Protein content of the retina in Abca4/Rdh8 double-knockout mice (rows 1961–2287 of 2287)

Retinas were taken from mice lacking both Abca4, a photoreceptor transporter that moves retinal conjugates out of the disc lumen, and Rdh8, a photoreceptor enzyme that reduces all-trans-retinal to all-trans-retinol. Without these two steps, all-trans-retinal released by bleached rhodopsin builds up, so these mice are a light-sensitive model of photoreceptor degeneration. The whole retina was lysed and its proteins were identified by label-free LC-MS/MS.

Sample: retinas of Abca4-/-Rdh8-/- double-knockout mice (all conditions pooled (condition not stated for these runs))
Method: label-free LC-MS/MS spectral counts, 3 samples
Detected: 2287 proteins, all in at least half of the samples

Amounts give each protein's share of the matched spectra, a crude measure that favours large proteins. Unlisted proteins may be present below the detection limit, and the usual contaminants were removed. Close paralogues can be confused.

Clcc1, Chloride channel CLIC-like protein 1 [Q99LI2]	79 ppm
Metap1, Methionine aminopeptidase 1 [Q8BP48]	79 ppm
Rnf7, RING-box protein 2 [Q9WTZ1]	79 ppm
Vps37a, Vacuolar protein sorting-associated protein 37A [Q8CHS8]	79 ppm
Rabgef1, Rab5 GDP/GTP exchange factor [Q9JM13]	79 ppm
Pcp4l1, Purkinje cell protein 4-like protein 1 [Q6W8Q3]	79 ppm
Thoc5, THO complex subunit 5 homolog [Q8BKT7]	79 ppm
Bri3bp, BRI3-binding protein [Q8BXV2]	79 ppm
Agap3, Arf-GAP with GTPase, ANK repeat and PH domain-containing protein 3 [Q8VHH5]	79 ppm
Ndufaf2, NADH dehydrogenase [ubiquinone] 1 alpha subcomplex assembly factor 2 [Q59J78]	79 ppm
Galm, Galactose mutarotase [Q8K157]	79 ppm
L1cam, Neural cell adhesion molecule L1 [P11627]	79 ppm
Nub1, NEDD8 ultimate buster 1 [P54729]	79 ppm
Pnma8b, PNMA family member 8B [G3X9N3]	79 ppm
Trappc11, Trafficking protein particle complex subunit 11 [B2RXC1]	79 ppm
Trmt112, Multifunctional methyltransferase subunit TRM112-like protein [Q9DCG9]	79 ppm
Nup160, Nuclear pore complex protein Nup160 [Q9Z0W3]	79 ppm
Eef1e1, Eukaryotic translation elongation factor 1 epsilon-1 [Q9D1M4]	79 ppm
Nqo2, Ribosyldihydronicotinamide dehydrogenase [quinone] [Q9JI75]	79 ppm
Gatd1, Glutamine amidotransferase-like class 1 domain-containing protein 1 [Q8BFQ8]	79 ppm
Nsun2, RNA cytosine C(5)-methyltransferase NSUN2 [Q1HFZ0]	79 ppm
Hsdl2, Hydroxysteroid dehydrogenase-like protein 2 [Q2TPA8]	79 ppm
Slc39a7, Zinc transporter SLC39A7 [Q31125]	79 ppm
Tars3, Threonine--tRNA ligase 2, cytoplasmic [Q8BLY2]	79 ppm
Mtnd4, NADH-ubiquinone oxidoreductase chain 4 [P03911]	79 ppm
Osbpl2, Oxysterol-binding protein-related protein 2 [Q8BX94]	79 ppm
Dhx36, ATP-dependent DNA/RNA helicase DHX36 [Q8VHK9]	79 ppm
Gcn1, Stalled ribosome sensor GCN1 [E9PVA8]	79 ppm
Mlec, Malectin [Q6ZQI3]	79 ppm
Rmdn1, Regulator of microtubule dynamics protein 1 [Q9DCV4]	79 ppm
Arfip2, Arfaptin-2 [Q8K221]	79 ppm
Ptrh2, Peptidyl-tRNA hydrolase 2, mitochondrial [Q8R2Y8]	79 ppm
Stag1, Cohesin subunit SA-1 [Q9D3E6]	79 ppm
Pigs, GPI-anchor transamidase component PIGS [Q6PD26]	79 ppm
Arpin, Arpin [Q9D0A3]	79 ppm
Dtd2, D-aminoacyl-tRNA deacylase 2 [Q8BHA3]	79 ppm
Mrpl12, Large ribosomal subunit protein bL12m [Q9DB15]	79 ppm
Brk1, Protein BRICK1 [Q91VR8]	79 ppm
Emd, Emerin [O08579]	79 ppm
Cryzl1, Quinone oxidoreductase-like protein 1 [Q921W4]	79 ppm
Ganc, Neutral alpha-glucosidase C [Q8BVW0]	79 ppm
Pcsk1n, ProSAAS [Q9QXV0]	79 ppm
Nop16, Nucleolar protein 16 [Q9CPT5]	79 ppm
Znf787, Zinc finger protein 787 [Q8BIF9]	79 ppm
Wbp4, WW domain-binding protein 4 [Q61048]	79 ppm
Rer1, Protein RER1 [Q9CQU3]	79 ppm
Cox20, Cytochrome c oxidase assembly protein COX20, mitochondrial [Q9D7J4]	79 ppm
Nt5c2, Cytosolic purine 5'-nucleotidase [Q3V1L4]	79 ppm
Ctsa, Lysosomal protective protein [P16675]	79 ppm
Cd44, CD44 antigen [P15379]	79 ppm
Igkc, Immunoglobulin kappa constant [P01837]	79 ppm
Acot1, Acyl-coenzyme A thioesterase 1 [O55137]	79 ppm
Scarb2, Lysosome membrane protein 2 [O35114]	79 ppm
Myof, Myoferlin [Q69ZN7]	79 ppm
Scaf11, MKIAA3013 protein [Q6ZPE9]	79 ppm
Rab12, Ras-related protein Rab-12 [P35283]	79 ppm
Rab8b, Ras-related protein Rab-8B [P61028]	79 ppm
Synrg, Synergin gamma [Q5SV85]	79 ppm
Cops7b, COP9 signalosome complex subunit 7b [Q8BV13]	79 ppm
Lamp5, Lysosome-associated membrane glycoprotein 5 [Q9D387]	79 ppm
Fundc2, FUN14 domain-containing protein 2 [Q9D6K8]	79 ppm
Chmp2a, Charged multivesicular body protein 2a [Q9DB34]	79 ppm
Tfip11, Tuftelin-interacting protein 11 [Q9ERA6]	79 ppm
Ctps2, CTP synthase 2 [P70303]	79 ppm
Akap8, A-kinase anchor protein 8 [Q9DBR0]	79 ppm
Apmap, Adipocyte plasma membrane-associated protein [Q9D7N9]	79 ppm
Dap3, Small ribosomal subunit protein mS29 [Q9ER88]	79 ppm
Gcsh, Glycine cleavage system H protein, mitochondrial [Q91WK5]	79 ppm
Fahd1, Oxaloacetate tautomerase FAHD1, mitochondrial [Q8R0F8]	79 ppm
Dpy30, Protein dpy-30 homolog [Q99LT0]	79 ppm
Mien1, Migration and invasion enhancer 1 [Q9CQ86]	79 ppm
Pars2, Probable proline--tRNA ligase, mitochondrial [Q8CFI5]	79 ppm
Psme2, Proteasome activator complex subunit 2 [P97372]	79 ppm
Nqo1, NAD(P)H dehydrogenase [quinone] 1 [Q64669]	79 ppm
Akap12, A-kinase anchor protein 12 [Q9WTQ5]	79 ppm
Exoc8, Exocyst complex component 8 [Q6PGF7]	79 ppm
Slc27a4, Long-chain fatty acid transport protein 4 [Q91VE0]	79 ppm
Armt1, Damage-control phosphatase ARMT1 [A6H630]	79 ppm
Itgav, Integrin alpha-V [P43406]	79 ppm
Slc6a17, Sodium-dependent neutral amino acid transporter SLC6A17 [Q8BJI1]	79 ppm
Alcam, CD166 antigen [Q61490]	79 ppm
Lgals3, Galectin-3 [P16110]	79 ppm
Rpa3, Replication protein A 14 kDa subunit [Q9CQ71]	64 ppm
Fam234a, Protein FAM234A [Q8C0Z1]	64 ppm
Brpf1, Peregrin [B2RRD7]	64 ppm
Ccdc124, Coiled-coil domain-containing protein 124 [Q9D8X2]	64 ppm
Sars2, Serine--tRNA ligase, mitochondrial [Q9JJL8]	64 ppm
Tmem109, Voltage-gated monoatomic cation channel TMEM109 [Q3UBX0]	64 ppm
Iah1, Isoamyl acetate-hydrolyzing esterase 1 homolog [Q9DB29]	64 ppm
Alpl, Alkaline phosphatase, tissue-nonspecific isozyme [P09242]	64 ppm
Brd2, Bromodomain-containing protein 2 [Q7JJ13]	64 ppm
Lemd3, Inner nuclear membrane protein Man1 [Q9WU40]	64 ppm
Mboat7, Membrane-bound acylglycerophosphatidylinositol O-acyltransferase MBOAT7 [Q8CHK3]	64 ppm
Hmgn1, Non-histone chromosomal protein HMG-14 [P18608]	64 ppm
Pmpcb, Mitochondrial-processing peptidase subunit beta [Q9CXT8]	64 ppm
Mlst8, Target of rapamycin complex subunit LST8 [Q9DCJ1]	64 ppm
Rpl29, Large ribosomal subunit protein eL29 [P47915]	64 ppm
Fubp3, K Homology domain-containing protein [Q3ULP9]	64 ppm
Wdr12, Ribosome biogenesis protein WDR12 [Q9JJA4]	64 ppm
Fth1, Ferritin heavy chain [P09528]	64 ppm
Ndufaf3, NADH dehydrogenase [ubiquinone] 1 alpha subcomplex assembly factor 3 [Q9JKL4]	64 ppm
Abcf2, ATP-binding cassette sub-family F member 2 [Q99LE6]	64 ppm
Aprt, Adenine phosphoribosyltransferase [P08030]	64 ppm
Tamm41, Phosphatidate cytidylyltransferase, mitochondrial [Q3TUH1]	64 ppm
Blvrb, Flavin reductase (NADPH) [Q923D2]	64 ppm
Babam1, BRISC and BRCA1-A complex member 1 [Q3UI43]	64 ppm
Fam177a1, Protein FAM177A1 [Q8BR63]	64 ppm
Cstf1, Cleavage stimulation factor subunit 1 [Q99LC2]	64 ppm
Rdh14, Retinol dehydrogenase 14 [Q9ERI6]	64 ppm
Supv3l1, ATP-dependent RNA helicase SUPV3L1, mitochondrial [Q80YD1]	64 ppm
Syn3, Synapsin-3 [Q8JZP2]	64 ppm
Fuom, Fucose mutarotase [Q8R2K1]	64 ppm
Cbr3, Carbonyl reductase [NADPH] 3 [Q8K354]	64 ppm
Ddx56, Probable ATP-dependent RNA helicase DDX56 [Q9D0R4]	64 ppm
Nisch, Nischarin [Q80TM9]	64 ppm
Ccnt1, Cyclin-T1 [Q9QWV9]	64 ppm
Bcs1l, Mitochondrial chaperone BCS1 [Q9CZP5]	64 ppm
Znf740, Zinc finger protein 740 [Q6NZQ6]	64 ppm
Creld2, Protein disulfide isomerase Creld2 [Q9CYA0]	64 ppm
Vps37b, Vacuolar protein sorting-associated protein 37B [Q8R0J7]	64 ppm
Ubqln4, Ubiquilin-4 [Q99NB8]	64 ppm
Gba2, Non-lysosomal glucosylceramidase [Q69ZF3]	64 ppm
Tbcd, Tubulin-specific chaperone D [Q8BYA0]	64 ppm
Tspan7, Tetraspanin-7 [Q62283]	64 ppm
Snta1, Alpha-1-syntrophin [Q61234]	64 ppm
Vps37c, Vacuolar protein sorting-associated protein 37C [Q8R105]	64 ppm
Rpl14, Large ribosomal subunit protein eL14 [Q9CR57]	64 ppm
Ndufaf1, Complex I intermediate-associated protein 30, mitochondrial [Q9CWX2]	64 ppm
Vps51, Vacuolar protein sorting-associated protein 51 homolog [Q3UVL4]	64 ppm
Abca8b, ABC-type organic anion transporter ABCA8B [Q8K440]	64 ppm
Fech, Ferrochelatase, mitochondrial [P22315]	63 ppm
Timm29, Mitochondrial import inner membrane translocase subunit Tim29 [Q8BGX2]	63 ppm
Shoc2, Leucine-rich repeat protein SHOC-2 [O88520]	63 ppm
Ero1a, ERO1-like protein alpha [Q8R180]	63 ppm
Nt5dc2, 5'-nucleotidase domain containing 2 [A0A2I3BR81]	63 ppm
Opcml, Opioid binding protein/cell adhesion molecule-like [G5E8G3]	63 ppm
Pcbd1, Pterin-4-alpha-carbinolamine dehydratase [P61458]	63 ppm
Clns1a, Methylosome subunit pICln [Q61189]	63 ppm
Eea1, Early endosome antigen 1 [Q8BL66]	63 ppm
Inpp5a, Inositol polyphosphate-5-phosphatase A [Q7TNC9]	63 ppm
Phf24, PHD finger protein 24 [Q80TL4]	63 ppm
Ddrgk1, DDRGK domain-containing protein 1 [Q80WW9]	63 ppm
Dcakd, Dephospho-CoA kinase domain-containing protein [Q8BHC4]	63 ppm
Ilvbl, 2-hydroxyacyl-CoA lyase 2 [Q8BU33]	63 ppm
Suox, Sulfite oxidase, mitochondrial [Q8R086]	63 ppm
Clybl, Citramalyl-CoA lyase, mitochondrial [Q8R4N0]	63 ppm
Ormdl1, ORM1-like protein 1 [Q921I0]	63 ppm
Inpp4b, Type II inositol 3,4-bisphosphate 4-phosphatase [Q6P1Y8]	63 ppm
Gna13, Guanine nucleotide-binding protein subunit alpha-13 [P27601]	63 ppm
Zc3h14, Zinc finger CCCH domain-containing protein 14 [Q8BJ05]	63 ppm
Eif2b2, Translation initiation factor eIF2B subunit beta [Q99LD9]	63 ppm
Ndufa3, NADH dehydrogenase [ubiquinone] 1 alpha subcomplex subunit 3 [Q9CQ91]	63 ppm
Dmac2l, ATP synthase subunit s, mitochondrial [Q9CRA7]	63 ppm
Dennd10, DENN domain-containing protein 10 [Q9D8N2]	63 ppm
Wdr4, tRNA (guanine-N(7)-)-methyltransferase non-catalytic subunit WDR4 [Q9EP82]	63 ppm
Sorcs2, VPS10 domain-containing receptor SorCS2 [Q9EPR5]	63 ppm
Dpp7, Dipeptidyl peptidase 2 [Q9ET22]	63 ppm
Ecsit, Evolutionarily conserved signaling intermediate in Toll pathway, mitochondrial [Q9QZH6]	63 ppm
Acot9, Acyl-coenzyme A thioesterase 9, mitochondrial [Q9R0X4]	63 ppm
Tpbg, Trophoblast glycoprotein [Q9Z0L0]	63 ppm
Elp2, Elongator complex protein 2 [Q91WG4]	63 ppm
Uba5, Ubiquitin-like modifier-activating enzyme 5 [Q8VE47]	63 ppm
Ppp1r1a, Protein phosphatase 1 regulatory subunit 1A [Q9ERT9]	63 ppm
Rdh10, Retinol dehydrogenase 10 [Q8VCH7]	63 ppm
Gak, Cyclin-G-associated kinase [Q99KY4]	63 ppm
Rars2, Probable arginine--tRNA ligase, mitochondrial [Q3U186]	63 ppm
Necab2, N-terminal EF-hand calcium-binding protein 2 [Q91ZP9]	63 ppm
Zfp444, Zinc finger protein 444 [Q3TDV8]	63 ppm
Gfer, FAD-linked sulfhydryl oxidase ALR [P56213]	63 ppm
Tmem237, Transmembrane protein 237 [Q3V0J1]	63 ppm
Ca3, Carbonic anhydrase 3 [P16015]	63 ppm
Amdhd2, N-acetylglucosamine-6-phosphate deacetylase [Q8JZV7]	63 ppm
Vps53, Vacuolar protein sorting-associated protein 53 homolog [Q8CCB4]	63 ppm
Nosip, Nitric oxide synthase-interacting protein [Q9D6T0]	63 ppm
Ift25, Intraflagellar transport protein 25 homolog [Q9D6H2]	63 ppm
Wdr33, pre-mRNA 3' end processing protein WDR33 [Q8K4P0]	63 ppm
Klc3, Kinesin light chain 3 [Q91W40]	63 ppm
Raver1, Ribonucleoprotein PTB-binding 1 [Q9CW46]	63 ppm
Chkb, Choline/ethanolamine kinase [O55229]	63 ppm
Uqcr10, Cytochrome b-c1 complex subunit 9 [Q8R1I1]	63 ppm
Gpr179, G-protein coupled receptor 179 [E9PY61]	63 ppm
Tnks1bp1, 182 kDa tankyrase-1-binding protein [P58871]	63 ppm
Cpeb3, Cytoplasmic polyadenylation element-binding protein 3 [Q7TN99]	63 ppm
Cep43, Centrosomal protein 43 [Q66JX5]	63 ppm
Ppp1r2, Protein phosphatase inhibitor 2 [Q9DCL8]	63 ppm
Exosc2, Exosome complex component RRP4 [Q8VBV3]	63 ppm
Slc6a13, Sodium- and chloride-dependent GABA transporter 2 [P31649]	63 ppm
Ipo4, Importin-4 [Q8VI75]	63 ppm
CCDC22, Coiled-coil domain-containing protein 22 [O60826]	63 ppm
Uqcc2, Ubiquinol-cytochrome c reductase complex assembly factor 2 [Q9CQY6]	63 ppm
Ca8, Carbonic anhydrase-related protein [P28651]	63 ppm
Ttc1, Tetratricopeptide repeat protein 1 [Q91Z38]	63 ppm
Wnk1, Serine/threonine-protein kinase WNK1 [P83741]	63 ppm
Mbd3, Methyl-CpG-binding domain protein 3 [Q9Z2D8]	63 ppm
Tigar, Fructose-2,6-bisphosphatase TIGAR [Q8BZA9]	63 ppm
Mgst3, Glutathione S-transferase 3, mitochondrial [Q9CPU4]	63 ppm
Fnta, Protein farnesyltransferase/geranylgeranyltransferase type-1 subunit alpha [Q61239]	63 ppm
Akt1, RAC-alpha serine/threonine-protein kinase [P31750]	63 ppm
Dtymk, Thymidylate kinase [P97930]	63 ppm
Zc3h4, Zinc finger CCCH domain-containing protein 4 [Q6ZPZ3]	63 ppm
Mrps7, Small ribosomal subunit protein uS7m [Q80X85]	63 ppm
Gpd2, Glycerol-3-phosphate dehydrogenase, mitochondrial [Q64521]	63 ppm
Pon2, Serum paraoxonase/arylesterase 2 [Q62086]	63 ppm
Atcay, Caytaxin [Q8BHE3]	63 ppm
Cwf19l1, CWF19-like protein 1 [Q8CI33]	63 ppm
Fn3k, Fructosamine-3-kinase [Q9ER35]	63 ppm
Cstf2t, Cleavage stimulation factor subunit 2 tau variant [Q8C7E9]	48 ppm
Ufd1, Ubiquitin recognition factor in ER-associated degradation protein 1 [P70362]	48 ppm
Zc3h15, Zinc finger CCCH domain-containing protein 15 [Q3TIV5]	48 ppm
Gulo, L-gulonolactone oxidase [P58710]	48 ppm
Bola2, BolA-like protein 2 [Q8BGS2]	48 ppm
Tmod3, Tropomodulin-3 [Q9JHJ0]	48 ppm
Gnai3, Guanine nucleotide-binding protein G(i) subunit alpha-3 [Q9DC51]	48 ppm
Gldc, Glycine dehydrogenase (decarboxylating), mitochondrial [Q91W43]	48 ppm
Vps36, Vacuolar protein-sorting-associated protein 36 [Q91XD6]	48 ppm
Rnf220, E3 ubiquitin-protein ligase Rnf220 [Q6PDX6]	48 ppm
Mpdz, Multiple PDZ domain protein [Q8VBX6]	48 ppm
Rd3, Protein RD3 [Q8BRE0]	48 ppm
Lamtor2, Ragulator complex protein LAMTOR2 [Q9JHS3]	48 ppm
Ppef2, Serine/threonine-protein phosphatase with EF-hands 2 [O35385]	48 ppm
Cd59a, CD59A glycoprotein [O55186]	48 ppm
Vps18, Vacuolar protein sorting-associated protein 18 homolog [Q8R307]	48 ppm
Stat1, Signal transducer and activator of transcription 1 [P42225]	48 ppm
DHPS, Deoxyhypusine synthase [P49366]	48 ppm
Ppp3cc, Serine/threonine-protein phosphatase 2B catalytic subunit gamma isoform [P48455]	48 ppm
Faf1, FAS-associated factor 1 [P54731]	48 ppm
Tbc1d10b, TBC1 domain family member 10B [Q8BHL3]	48 ppm
Mturn, Maturin [Q8CGA4]	48 ppm
Ubxn4, UBX domain-containing protein 4 [Q8VCH8]	48 ppm
Exosc3, Exosome complex component RRP40 [Q7TQK4]	48 ppm
Champ1, Chromosome alignment-maintaining phosphoprotein 1 [Q8K327]	48 ppm
Carhsp1, Calcium-regulated heat stable protein 1 [Q9CR86]	48 ppm
Rfc4, Replication factor C subunit 4 [Q99J62]	48 ppm
Csnk1g1, Casein kinase I isoform gamma-1 [Q8BTH8]	48 ppm
Wapl, Wings apart-like protein homolog [Q65Z40]	48 ppm
Spats2, Spermatogenesis-associated serine-rich protein 2 [Q8K1N4]	48 ppm
Nup133, Nuclear pore complex protein Nup133 [Q8R0G9]	48 ppm
Dnajb4, DnaJ homolog subfamily B member 4 [Q9D832]	48 ppm
Cdr2, Cerebellar degeneration-related protein 2 [P97817]	48 ppm
Abca8a, ABC-type organic anion transporter ABCA8A [Q8K442]	48 ppm
Epdr1, Mammalian ependymin-related protein 1 [Q99M71]	48 ppm
Calcoco1, Calcium-binding and coiled-coil domain-containing protein 1 [Q8CGU1]	48 ppm
Sfr1, Swi5-dependent recombination DNA repair protein 1 homolog [Q8BP27]	48 ppm
Hccs, Holocytochrome c-type synthase [P53702]	48 ppm
Prrc2a, Protein PRRC2A [Q7TSC1]	48 ppm
Gfra1, GDNF family receptor alpha-1 [P97785]	48 ppm
Nudt16l1, Tudor-interacting repair regulator protein [Q8VHN8]	48 ppm
Arfgef2, Brefeldin A-inhibited guanine nucleotide-exchange protein 2 [A2A5R2]	48 ppm
Them6, Protein THEM6 [Q80ZW2]	48 ppm
Tgm2, Protein-glutamine gamma-glutamyltransferase 2 [P21981]	48 ppm
Nrip2, Nuclear receptor-interacting protein 2 [Q9JHR9]	48 ppm
Sec16a, Protein transport protein Sec16A [E9QAT4]	48 ppm
Myo1b, Unconventional myosin-Ib [P46735]	48 ppm
Wdr11, WD repeat-containing protein 11 [Q8K1X1]	48 ppm
Lyrm4, LYR motif-containing protein 4 [Q8K215]	48 ppm
Armc8, Armadillo repeat-containing protein 8 [Q9DBR3]	48 ppm
Acox1, Peroxisomal acyl-coenzyme A oxidase 1 [Q9R0H0]	48 ppm
Pmm2, Phosphomannomutase 2 [Q9Z2M7]	48 ppm
Jmy, Junction-mediating and -regulatory protein [Q9QXM1]	48 ppm
Dhrs7, Dehydrogenase/reductase SDR family member 7 [Q9CXR1]	48 ppm
Cisd3, CDGSH iron-sulfur domain-containing protein 3, mitochondrial [B1AR13]	48 ppm
Serpinb9, Leukocyte elastase inhibitor [O08797]	48 ppm
Reps1, RalBP1-associated Eps domain-containing protein 1 [O54916]	48 ppm
Ndufb1, NADH dehydrogenase [ubiquinone] 1 beta subcomplex subunit 1 [P0DN34]	48 ppm
Rrp1, Ribosomal RNA processing protein 1 homolog A [P56183]	48 ppm
Gabpb1, GA-binding protein subunit beta-1 [Q00420]	48 ppm
Bax, Apoptosis regulator BAX [Q07813]	48 ppm
Lpcat1, Lysophosphatidylcholine acyltransferase 1 [Q3TFD2]	48 ppm
Trappc9, Trafficking protein particle complex subunit 9 [Q3U0M1]	48 ppm
Plch1, 1-phosphatidylinositol 4,5-bisphosphate phosphodiesterase eta-1 [Q4KWH5]	48 ppm
Rprd2, Regulation of nuclear pre-mRNA domain-containing protein 2 [Q6NXI6]	48 ppm
Rexo1, RNA exonuclease 1 homolog [Q7TT28]	48 ppm
Nucks1, Nuclear ubiquitous casein and cyclin-dependent kinase substrate 1 [Q80XU3]	48 ppm
Pcid2, PCI domain-containing protein 2 [Q8BFV2]	48 ppm
Acp6, Lysophosphatidic acid phosphatase type 6 [Q8BP40]	48 ppm
Nup88, Nuclear pore complex protein Nup88 [Q8CEC0]	48 ppm
Spart, Spartin [Q8R1X6]	48 ppm
Rab11fip5, Rab11 family-interacting protein 5 [Q8R361]	48 ppm
Pex19, Peroxisomal biogenesis factor 19 [Q8VCI5]	48 ppm
Mcee, Methylmalonyl-CoA epimerase, mitochondrial [Q9D1I5]	48 ppm
Selenoo, Protein adenylyltransferase SelO, mitochondrial [Q9DBC0]	48 ppm
Ube4b, Ubiquitin conjugation factor E4 B [Q9ES00]	48 ppm
Arhgef7, Rho guanine nucleotide exchange factor 7 [Q9ES28]	48 ppm
Mapk8ip3, C-Jun-amino-terminal kinase-interacting protein 3 [Q9ESN9]	48 ppm
Nudt14, Uridine diphosphate glucose pyrophosphatase NUDT14 [Q9D142]	48 ppm
Pak1ip1, p21-activated protein kinase-interacting protein 1 [Q9DCE5]	47 ppm
Zfp91, E3 ubiquitin-protein ligase ZFP91 [Q62511]	47 ppm
Uqcc1, Ubiquinol-cytochrome c reductase complex assembly factor 1 [Q9CWU6]	47 ppm
Phf1, PHD finger protein 1 [Q9Z1B8]	47 ppm
Plcd1, 1-phosphatidylinositol 4,5-bisphosphate phosphodiesterase delta-1 [Q8R3B1]	47 ppm
Kcnj13, Inward rectifier potassium channel 13 [P86046]	47 ppm
Epb41l5, Band 4.1-like protein 5 [Q8BGS1]	47 ppm
Nelfa, Negative elongation factor A [Q8BG30]	47 ppm
Safb2, Scaffold attachment factor B2 [Q80YR5]	47 ppm
Tmsb15b1, Thymosin beta [A2AF33]	47 ppm
Elfn2, Protein phosphatase 1 regulatory subunit 29 [Q68FM6]	47 ppm
Pde4b, Phosphodiesterase [B1AWC9]	47 ppm
Bcam, Basal cell adhesion molecule [Q9R069]	47 ppm
Gstk1, Glutathione S-transferase kappa 1 [Q9DCM2]	47 ppm
Dhcr7, 7-dehydrocholesterol reductase [O88455]	47 ppm
Optc, Opticin [Q920A0]	47 ppm
Coq9, Ubiquinone biosynthesis protein COQ9, mitochondrial [Q8K1Z0]	47 ppm
Pygl, Glycogen phosphorylase, liver form [Q9ET01]	47 ppm
Esyt1, Extended synaptotagmin-1 [Q3U7R1]	47 ppm
Gc, Vitamin D-binding protein [P21614]	47 ppm
Mindy1, Ubiquitin carboxyl-terminal hydrolase MINDY-1 [Q76LS9]	47 ppm
Cxadr, Coxsackievirus and adenovirus receptor homolog [P97792]	47 ppm
Cc2d1a, Coiled-coil and C2 domain-containing protein 1A [Q8K1A6]	47 ppm
Adgrl3, Adhesion G protein-coupled receptor L3 [Q80TS3]	47 ppm
Rab9a, Ras-related protein Rab-9A [Q9R0M6]	47 ppm
Yipf5, Protein YIPF5 [Q9EQQ2]	47 ppm
Polb, DNA polymerase beta [Q8K409]	47 ppm
Fam241b, Protein FAM241B [Q9D882]	47 ppm
Rpap3, RNA polymerase II-associated protein 3 [Q9D706]	47 ppm
Msra, Mitochondrial peptide methionine sulfoxide reductase [Q9D6Y7]	47 ppm
Exosc10, Exosome complex component 10 [P56960]	47 ppm
Otud6b, Deubiquitinase OTUD6B [Q8K2H2]	47 ppm
Denr, Density-regulated protein [Q9CQJ6]	47 ppm
Trappc1, Trafficking protein particle complex subunit 1 [Q5NCF2]	47 ppm
S100a1, Protein S100-A1 [P56565]	47 ppm
Dbt, Lipoamide acyltransferase component of branched-chain alpha-keto acid dehydrogenase complex, mitochondrial [P53395]	47 ppm
Rnf126, E3 ubiquitin-protein ligase RNF126 [Q91YL2]	47 ppm
Pold2, DNA polymerase delta subunit 2 [O35654]	47 ppm
Ocrl, Inositol polyphosphate 5-phosphatase OCRL [Q6NVF0]	47 ppm
Ythdf2, YTH domain-containing family protein 2 [Q91YT7]	47 ppm
Scgb1b20, ABPA20 [E9PWZ2]	47 ppm
Mmab, Corrinoid adenosyltransferase MMAB [Q9D273]	47 ppm